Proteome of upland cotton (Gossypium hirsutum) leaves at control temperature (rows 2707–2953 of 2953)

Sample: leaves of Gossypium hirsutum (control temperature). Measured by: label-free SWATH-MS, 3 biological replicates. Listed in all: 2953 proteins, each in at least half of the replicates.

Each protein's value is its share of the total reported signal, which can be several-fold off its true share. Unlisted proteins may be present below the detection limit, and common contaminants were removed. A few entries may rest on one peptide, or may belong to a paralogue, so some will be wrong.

* LOC107963773 – Tubulin beta chain  5.3 ppm
* LOC107959735 – DEAD-box ATP-dependent RNA helicase 53, mitochondrial  5.2 ppm
* LOC107916281 – Transcription factor RF2b  5.2 ppm
* LOC107962818 – Desumoylating isopeptidase 1  5.2 ppm
* LOC107948585 – GDSL esterase/lipase CPRD49  5.2 ppm
* LOC107957810 – Glucose-6-phosphate isomerase  5.1 ppm
* LOC107938502 – DNA damage-binding protein 1a  5.1 ppm
* LOC107960247 – Eukaryotic translation initiation factor 4E-1  5 ppm
* cox1 – Cytochrome c oxidase subunit 1  5 ppm
* LOC107894362 – Mitochondrial Rho GTPase  5 ppm
* LOC107888744 – Tubulin beta chain  5 ppm
* LOC107927777 – Uncharacterized protein At2g34160  5 ppm
* LOC107946711 – ATP synthase subunit delta', mitochondrial  5 ppm
* LOC107915126 – Histone H1  4.9 ppm
* LOC107947382 – fructose-bisphosphatase  4.9 ppm
* LOC107957476 – non-specific serine/threonine protein kinase  4.9 ppm
* A0A1U8L9J4  4.9 ppm
* LOC107930929 – Stress-related protein-like  4.8 ppm
* LOC107937312 – Serine-aspartate repeat-containing protein F  4.8 ppm
* A0A1U8PHS4  4.8 ppm
* LOC107959013 – Exosome complex component RRP41-like  4.8 ppm
* LOC107920489 – Ankyrin-1 isoform X3  4.8 ppm
* LOC107897060 – Bis(5'-adenosyl)-triphosphatase  4.7 ppm
* LOC107917827 – Heterogeneous nuclear ribonucleoprotein 1 isoform X1  4.7 ppm
* A0A1U8I7S3  4.6 ppm
* LOC107934140 – Zinc finger protein-like 1  4.6 ppm
* LOC107947536 – inorganic diphosphatase  4.6 ppm
* LOC107913952 – Auxin-repressed 12.5 kDa protein isoform X2  4.6 ppm
* LOC107920630 – Carboxypeptidase  4.6 ppm
* LOC107948575 – Gamma-tubulin complex component 3  4.5 ppm
* LOC107931196 – T-complex protein 1 subunit eta  4.5 ppm
* LOC107930744 – Protein TONNEAU 1b  4.4 ppm
* LOC107897597 – Protein GRIP-like  4.4 ppm
* LOC107912568 – Heparanase-like protein 3  4.4 ppm
* LOC107923369 – 60S acidic ribosomal protein P1  4.3 ppm
* LOC107950314 – Enoyl-[acyl-carrier-protein] reductase, mitochondrial  4.3 ppm
* LOC107928468 – Pectinesterase inhibitor domain-containing protein  4.3 ppm
* LOC107933267 – Purple acid phosphatase  4.3 ppm
* LOC107942814 – Pyruvate kinase  4.3 ppm
* LOC107891876 – Uncharacterized protein LOC107891876  4.3 ppm
* LOC107898806 – Cell division cycle protein 48 homolog  4.2 ppm
* A0A1U8PQC2  4.2 ppm
* A0A1U8KD24  4.2 ppm
* LOC107897297 – Translocon-associated protein subunit beta  4.2 ppm
* LOC107915282 – Nudix hydrolase 16, mitochondrial isoform X2  4.1 ppm
* LOC107945119 – L-galactose dehydrogenase  4.1 ppm
* LOC107954732 – Ras-related protein RABB1c-like  4.1 ppm
* LOC107945977 – Zeta-carotene desaturase  4.1 ppm
* LOC107905236 – Transcription factor VIP1  4.1 ppm
* LOC107897219 – Serine-threonine kinase receptor-associated protein  4.1 ppm
* LOC107928566 – Protein RNA-directed DNA methylation 3-like  4.1 ppm
* LOC107929544 – CLP protease regulatory subunit CLPX1, mitochondrial isoform X5  4.1 ppm
* LOC107900253 – Aspartic proteinase 36  4 ppm
* LOC107900511 – Aspartate aminotransferase  4 ppm
* LOC107908555 – Ras-related protein RABA2a  4 ppm
* LOC107938613 – PH and SEC7 domain-containing protein isoform X2  4 ppm
* LOC107914526 – Vacuolar-sorting receptor 1 isoform X2  4 ppm
* LOC107922262 – Dynamin-related protein 1C  4 ppm
* LOC107937738 – Vesicle-associated protein 4-2  4 ppm
* LOC107908489 – Uncharacterized protein isoform X1  4 ppm
* LOC107939037 – Importin subunit alpha  4 ppm
* CFL1 – 1,3-beta-glucan synthase  3.9 ppm
* LOC107891560 – Ran-binding protein 1 homolog b  3.9 ppm
* LOC107900994 – Conserved oligomeric Golgi complex subunit 3  3.9 ppm
* LOC107930432 – 7-dehydrocholesterol reductase  3.9 ppm
* LOC107891322 – Uncharacterized protein  3.9 ppm
* LOC107924423 – Isocitrate dehydrogenase [NAD] regulatory subunit 1, mitochondrial  3.9 ppm
* LOC107955358 – Heat shock 70 kDa protein 17  3.9 ppm
* LOC107907534 – Uncharacterized protein isoform X1  3.8 ppm
* LOC107894774 – Acyl carrier protein  3.8 ppm
* LOC107896872 – Protein SUPPRESSOR OF GENE SILENCING 3  3.8 ppm
* LOC107953339 – Ketol-acid reductoisomerase, chloroplastic  3.8 ppm
* LOC107913776 – DNA replication licensing factor MCM3  3.8 ppm
* LOC107925160 – Polyadenylate-binding protein RBP45 isoform X1  3.8 ppm
* LOC107894008 – Damage-control phosphatase At2g17340 isoform X3  3.8 ppm
* LOC107954389 – S-adenosylmethionine synthase  3.7 ppm
* LOC107947944 – OVARIAN TUMOR DOMAIN-containing deubiquitinating enzyme 5  3.7 ppm
* LOC107899967 – SNW/SKI-interacting protein A  3.7 ppm
* LOC107954830 – Eukaryotic peptide chain release factor subunit 1-3  3.7 ppm
* LOC107943185 – Serine/threonine-protein phosphatase 2A 65 kDa regulatory subunit A beta isoform  3.6 ppm
* LOC107936360 – Translin-associated protein X isoform X2  3.6 ppm
* LOC107962242 – 14-3-3-like protein  3.6 ppm
* A0A1U8NCE4  3.5 ppm
* LOC107929076 – Small ribosomal subunit protein eS1  3.5 ppm
* LOC107958961 – Probable sugar phosphate/phosphate translocator At4g32390  3.5 ppm
* LOC107924006 – Heat shock 70 kDa protein 17  3.5 ppm
* LOC107945027 – diaminopimelate decarboxylase  3.4 ppm
* LOC107941914 – glucan endo-1,3-beta-D-glucosidase  3.4 ppm
* LOC107945034 – Universal stress protein PHOS32  3.4 ppm
* LOC107923860 – Chorismate synthase  3.4 ppm
* LOC107928911 – Vacuolar sorting protein 18  3.4 ppm
* LOC107899178 – Bifunctional TH2 protein, mitochondrial  3.3 ppm
* LOC107920932 – glucan endo-1,3-beta-D-glucosidase  3.3 ppm
* LOC107944192 – Phospholipid:diacylglycerol acyltransferase 1  3.3 ppm
* LOC107958226 – Tubulin beta chain  3.3 ppm
* LOC107920497 – Ubiquitin receptor RAD23  3.2 ppm
* LOC107899697 – Large ribosomal subunit protein mL54  3.2 ppm
* A0A1U8IYM1  3.2 ppm
* PME31 – Pectinesterase  3.2 ppm
* LOC107926887 – Nodal modulator 1  3.2 ppm
* LOC107906455 – Pre-mRNA-processing-splicing factor 8A  3.2 ppm
* A0A1U8J1D0  3.2 ppm
* LOC107904869 – Cinnamoyl-CoA reductase 1  3.2 ppm
* LOC107932874 – Complex III subunit II  3.2 ppm
* LOC107926033 – Titin homolog isoform X2  3.2 ppm
* A0A1U8LGS3  3.1 ppm
* LOC107932403 – Ubiquitin receptor RAD23  3.1 ppm
* LOC107886513 – Glyceraldehyde-3-phosphate dehydrogenase  3.1 ppm
* LOC107927812 – Transferase At1g60990, chloroplastic  3 ppm
* LOC107925364 – Partner of Y14 and mago  3 ppm
* LOC107928382 – Iron-sulfur cluster assembly protein  3 ppm
* LOC107952038 – Aspartic proteinase Asp1  3 ppm
* LOC107956619 – Rho GDP-dissociation inhibitor 1  3 ppm
* LOC107928356 – Eukaryotic translation initiation factor 2D isoform X1  3 ppm
* GT12 – Trihelix transcription factor  2.9 ppm
* LOC107897068 – Malate dehydrogenase  2.9 ppm
* LOC107890510 – Protein transport protein SEC23  2.9 ppm
* LOC107922227 – Aminoacylase-1  2.9 ppm
* LOC107902893 – phosphoglycerate mutase (2,3-diphosphoglycerate-independent)  2.9 ppm
* LOC107941453 – glycerophosphodiester phosphodiesterase  2.9 ppm
* A0A1U8JEX8  2.9 ppm
* LOC107900472 – Heat shock protein 70  2.9 ppm
* A0A1U8NVT6  2.8 ppm
* LOC107916369 – Cysteine-rich repeat secretory protein 38  2.8 ppm
* LOC107903898 – Protein RETICULATA-RELATED 3, chloroplastic  2.7 ppm
* LOC107958005 – ATP-dependent zinc metalloprotease FTSH 10, mitochondrial isoform X1  2.7 ppm
* LOC107963736 – Phosphoglycolate phosphatase  2.7 ppm
* LOC107935461 – Syntaxin-81 isoform X1  2.7 ppm
* A0A1U8JHB6  2.7 ppm
* LOC121202994 – PB1 domain-containing protein  2.7 ppm
* LOC107953666 – 40S ribosomal protein S20-2  2.6 ppm
* LOC107911820 – chorismate mutase  2.6 ppm
* MPK6 – Mitogen-activated protein kinase  2.6 ppm
* LOC107939482 – Aldehyde oxidase GLOX1  2.6 ppm
* LOC107928784 – V-type proton ATPase subunit a  2.6 ppm
* A0A1U8JUF3  2.6 ppm
* LOC107955246 – Uncharacterized protein isoform X1  2.6 ppm
* LOC107910269 – Lysine--tRNA ligase  2.6 ppm
* LOC107948935 – Histone acetyltransferase KAT6A  2.5 ppm
* LOC107948914 – NADPH-dependent aldo-keto reductase, chloroplastic  2.5 ppm
* LOC107903525 – Universal stress protein PHOS32 isoform X1  2.5 ppm
* LOC107898830 – ABC transporter I family member 20  2.5 ppm
* LOC107959632 – DEAD-box ATP-dependent RNA helicase 53, mitochondrial  2.5 ppm
* LOC107923196 – Desiccation-related protein PCC13-62  2.4 ppm
* LOC107937089 – Protein transport protein Sec61 subunit gamma-like  2.4 ppm
* LOC107909816 – Glyceraldehyde-3-phosphate dehydrogenase  2.4 ppm
* LOC107936009 – 4-coumarate--CoA ligase-like 7  2.4 ppm
* LOC107908889 – Probable cysteine protease RD21B  2.4 ppm
* A0A1U8P4R8  2.4 ppm
* A0A1U8KP81  2.4 ppm
* LOC107904245 – Exocyst complex component Sec8  2.4 ppm
* LOC107927473 – phosphoglycerate mutase (2,3-diphosphoglycerate-independent)  2.3 ppm
* LOC107912700 – Protein CROWDED NUCLEI 1  2.3 ppm
* LOC121224284 – Pectinesterase  2.3 ppm
* LOC107945253 – Uncharacterized protein isoform X2  2.3 ppm
* LOC107904771 – Transmembrane protein  2.3 ppm
* LOC107896970 – Protein CMSS1  2.3 ppm
* LOC107938693 – UTP-monosaccharide-1-phosphate uridylyltransferase  2.3 ppm
* LOC107939311 – Triose phosphate/phosphate translocator, non-green plastid, chloroplastic isoform X2  2.2 ppm
* LOC107962309 – Elongation factor 2  2.2 ppm
* A0A1U8L8X9  2.2 ppm
* LOC107931704 – Multiple organellar RNA editing factor 1, mitochondrial  2.1 ppm
* LOC107932815 – Transmembrane protein  2.1 ppm
* LOC107903402 – LOW QUALITY PROTEIN: proteasome activator subunit 4-like  2.1 ppm
* LOC107912942 – Delta(3,5)-Delta(2,4)-dienoyl-CoA isomerase, peroxisomal  2.1 ppm
* LOC107930732 – Uncharacterized protein isoform X1  2 ppm
* A0A1U8PAX2  2 ppm
* LOC107915172 – dolichyl-diphosphooligosaccharide--protein glycotransferase  2 ppm
* LOC107954949 – Heat shock protein 90-6, mitochondrial  2 ppm
* LOC107932901 – Uncharacterized protein  2 ppm
* LOC107947203 – Vacuolar protein sorting-associated protein 26A  1.9 ppm
* LOC107948762 – non-specific serine/threonine protein kinase  1.9 ppm
* LOC107938139 – Tubulin beta chain  1.9 ppm
* LOC107923127 – Probable calcium-binding protein CML27  1.9 ppm
* LOC107937771 – Clathrin light chain  1.9 ppm
* LOC107959805 – procollagen-proline 4-dioxygenase  1.9 ppm
* LOC107895022 – Tubulin-folding cofactor B  1.8 ppm
* A0A1U8NX05  1.8 ppm
* LOC107895276 – Thioredoxin  1.8 ppm
* LOC107939312 – GDSL esterase/lipase At5g62930 isoform X2  1.8 ppm
* LOC107953747 – Stromal cell-derived factor 2-like protein  1.8 ppm
* LOC107937603 – Rhomboid-like protein 19  1.8 ppm
* LOC107916604 – Serine-rich adhesin for platelets isoform X1  1.7 ppm
* LOC107950240 – Ras-related protein Rab11C isoform X1  1.7 ppm
* LOC107952069 – COP1-interactive protein 1  1.7 ppm
* LOC107932879 – Golgin candidate 1 isoform X2  1.7 ppm
* LOC107898883 – Serine/threonine-protein phosphatase  1.7 ppm
* LOC107892382 – Biotin carboxyl carrier protein of acetyl-CoA carboxylase  1.5 ppm
* LOC107909640 – alpha,alpha-trehalose-phosphate synthase (UDP-forming)  1.5 ppm
* A0A1U8LVP9  1.4 ppm
* LOC107927951 – Ubiquitin recognition factor in ER-associated degradation protein 1 isoform X1  1.4 ppm
* LOC107949754 – non-specific serine/threonine protein kinase  1.4 ppm
* A0A1U8JDF8  1.4 ppm
* LOC107951356 – Late embryogenesis abundant protein LEA-2 subgroup domain-containing protein  1.4 ppm
* LOC107896026 – Serine/threonine-protein kinase BLUS1  1.3 ppm
* LOC107925138 – Sm protein B  1.3 ppm
* LOC107920589 – Ubiquitin receptor RAD23  1.3 ppm
* LOC107940253 – TOM1-like protein 1  1.3 ppm
* LOC107946580 – Aldehyde oxidase GLOX  1.3 ppm
* LOC107939360 – 26S proteasome non-ATPase regulatory subunit 1 homolog  1.2 ppm
* LOC107911856 – Nucleolin  1.2 ppm
* A0A1U8LLF0  1.2 ppm
* LOC107892129 – Altered inheritance of mitochondria protein 32-like  1.2 ppm
* LOC107927755 – 26S proteasome non-ATPase regulatory subunit 1 homolog  1.2 ppm
* A0A1U8KQP8  1.2 ppm
* LOC107913595 – Probable pectinesterase/pectinesterase inhibitor 51  1.2 ppm
* LOC107926824 – GRF1-interacting factor 1 isoform X1  1.1 ppm
* LOC107900724 – Clustered mitochondria protein homolog  1.1 ppm
* LOC107945476 – Protein Mpv17  1.1 ppm
* LOC107919774 – Late embryogenesis abundant protein, group 3  1.1 ppm
* LOC107925961 – Uncharacterized protein  1 ppm
* LOC107900816 – LOW QUALITY PROTEIN: GTPase LSG1-2  1 ppm
* LOC107934208 – Protein TONNEAU 1a  1 ppm
* U5HTS8  1 ppm
* LOC107918628 – Cytochrome P450 704B1  1 ppm
* LOC107909900 – Protein C2-DOMAIN ABA-RELATED 9 isoform X1  0.97 ppm
* LOC107917837 – Isopentenyl-diphosphate delta-isomerase  0.96 ppm
* LOC107936145 – Pre-mRNA-processing factor 19  0.93 ppm
* LOC107960338 – 26S proteasome non-ATPase regulatory subunit 1 homolog  0.92 ppm
* A0A1U8IWK0  0.89 ppm
* A0A1U8PLJ3  0.89 ppm
* LOC107915349 – glucan endo-1,3-beta-D-glucosidase  0.85 ppm
* LOC107925236 – Clathrin light chain  0.83 ppm
* LOC107933306 – Translocase of chloroplast 159, chloroplastic  0.82 ppm
* LOC107909636 – spermidine synthase  0.81 ppm
* A0A1U8MA20  0.8 ppm
* LOC107934305 – LIM domain-containing protein PLIM2b  0.8 ppm
* LOC107908474 – 26S proteasome non-ATPase regulatory subunit 1 homolog  0.8 ppm
* A0A1U8PSF1  0.78 ppm
* A0A1U8KR25  0.78 ppm
* LOC107937160 – Ankyrin-1  0.75 ppm
* LOC107887969 – Protein AGENET DOMAIN (AGD)-CONTAINING P1  0.72 ppm
* LOC107909714 – Eukaryotic translation initiation factor 4B2  0.71 ppm
* LOC107920143 – Zinc finger CCCH domain-containing protein 37 isoform X1  0.71 ppm
* PPI – Peptidyl-prolyl cis-trans isomerase  0.64 ppm
* LOC107958686 – Uncharacterized protein At2g34160  0.59 ppm, detected in 2 of 3
* A0A1U8MTK7  0.58 ppm
* LOC107896585 – Uncharacterized protein isoform X4  0.56 ppm
* A0A1U8MG57  0.56 ppm
* LOC107905130 – protein-serine/threonine phosphatase  0.55 ppm
* LOC107930365 – dynamin GTPase  0.54 ppm
* LOC107906316 – Probable ADP-ribosylation factor GTPase-activating protein AGD13 isoform X1  0.53 ppm
* LOC107897244 – Heat shock 70 kDa protein 14  0.5 ppm
* LOC107962106 – Very-long-chain aldehyde decarbonylase CER1  0.4 ppm
* LOC107913939 – Heat shock 70 kDa protein 14  0.36 ppm, detected in 2 of 3
* A0A1U8N9C6  0.36 ppm, detected in 2 of 3
* LOC107909482 – Aspartyl protease family protein 1  0.24 ppm, detected in 2 of 3